Aspartate-semialdehyde dehydrogenase (asd) in Rhizobium favelukesii

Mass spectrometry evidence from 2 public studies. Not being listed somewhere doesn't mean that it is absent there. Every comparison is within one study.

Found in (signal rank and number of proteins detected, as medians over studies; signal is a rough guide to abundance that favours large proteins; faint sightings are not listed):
- cultured cells; no. 340 of 3300 (1 study)

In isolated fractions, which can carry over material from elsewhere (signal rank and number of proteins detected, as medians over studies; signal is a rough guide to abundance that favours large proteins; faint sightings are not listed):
- cultured cells, cytosol; no. 45 of 1800 (1 study)
- cultured cells, membranes; no. 90 of 2800 (1 study)
- cultured cells, culture medium; no. 290 of 1000 (1 study)